**Pseudomonas aeruginosa C4-dicarboxylate transport sensor protein DctB (dctB) [Q9HU20]**

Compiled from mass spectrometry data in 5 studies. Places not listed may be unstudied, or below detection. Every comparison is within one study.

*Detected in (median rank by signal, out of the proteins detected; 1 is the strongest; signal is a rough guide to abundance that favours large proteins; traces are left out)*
• cultured cells (Pseudomonas aeruginosa with Pseudomonas phage WCHPA-P1)  no. 1900 of 3400 (1 study)
• cultured cells  no. 2200 of 3300 (3 studies, 1600 to 2400)
• cultured cells (Pseudomonas aeruginosa with Pseudomonas phage phiKZ)  no. 2200 of 3300 (1 study)

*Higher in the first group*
• Pseudomonas aeruginosa clinical isolate LESB58 grown in cation-adjusted Mueller-Hinton broth | carbenicillin (4 h) vs untreated 4 h control | 1.7x (n=4)